**1,4-alpha-glucan branching enzyme (GBE1) in Sus scrofa [A0A480PP98]**

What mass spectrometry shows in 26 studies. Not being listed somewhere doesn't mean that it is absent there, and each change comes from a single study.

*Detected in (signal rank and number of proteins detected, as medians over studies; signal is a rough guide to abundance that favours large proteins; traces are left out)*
liver  no. 190 of 3700 (2 studies, 170 to 200)
kidney  no. 370 of 3300 (1 study)
pancreas  no. 630 of 6500 (2 studies, 370 to 900)
lung  no. 690 of 4600 (1 study)
pituitary gland  no. 830 of 6400 (1 study)
breast  no. 510 of 2200 (1 study)
airway leukocytes  no. 650 of 2400 (1 study)
lung lower lobe  no. 780 of 3200 (1 study)
lung upper lobe  no. 760 of 2900 (1 study)
skeletal muscle  no. 820 of 3000 (1 study)
endometrium  no. 1100 of 5100 (1 study)
artery  no. 700 of 2100 (1 study)
heart left ventricle  no. 600 of 1300 (1 study)
caudate nucleus  no. 1200 of 5100 (1 study)
heart  no. 840 of 2400 (1 study)
lung  no. 1200 of 4200 (2 studies, 980 to 1400)
heart  no. 680 of 1400 (1 study)
oocytes  no. 770 of 1700 (1 study)
cerebral cortex  no. 1300 of 4600 (1 study)
pancreatic ductal organoids  no. 1800 of 8300 (1 study)
longissimus dorsi muscle  no. 1500 of 5100 (1 study)
vocal fold  no. 880 of 1600 (1 study)
left ventricle  no. 1600 of 5000 (1 study)
right ventricle  no. 1700 of 5000 (1 study)
peripheral blood mononuclear cells  no. 1300 of 2800 (1 study)
right atrium  no. 1800 of 5200 (1 study)
left atrium  no. 1800 of 5200 (1 study)
anterior pituitary cells  no. 2300 of 6400 (1 study)

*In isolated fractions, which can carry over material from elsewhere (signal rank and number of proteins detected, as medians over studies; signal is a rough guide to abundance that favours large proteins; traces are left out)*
liver, cytosol  no. 97 of 1300 (1 study)
liver, microsomes  no. 500 of 1800 (1 study)

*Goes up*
abdominal sepsis with early APRV vs sham laparotomy [blood plasma of female Yorkshire pigs depleted of abundant proteins, 36 h into the experiment]: 4.5x (n=4)

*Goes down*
6 months vs 0 months old, small-body Lijiang pigs [longissimus dorsi muscle of small-body Lijiang pigs]: 1.5x (n=3)